his4 (Imidazole glycerol phosphate synthase hisHF), Schizosaccharomyces pombe

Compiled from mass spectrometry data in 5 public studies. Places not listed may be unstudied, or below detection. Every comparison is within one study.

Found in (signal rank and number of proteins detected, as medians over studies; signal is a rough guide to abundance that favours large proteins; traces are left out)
* cultured cells [no. 380 of 1800 (4 studies, 220 to 440)]

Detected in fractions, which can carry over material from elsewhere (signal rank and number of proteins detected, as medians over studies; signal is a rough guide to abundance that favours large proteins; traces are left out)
* cultured cells, culture medium [no. 790 of 2800 (1 study)]

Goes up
* phosphate starvation for 12 h vs phosphate-replete medium, in culture medium of Schizosaccharomyces pombe cells grown in defined synthetic medium for 12 h: 2.1x (n=3)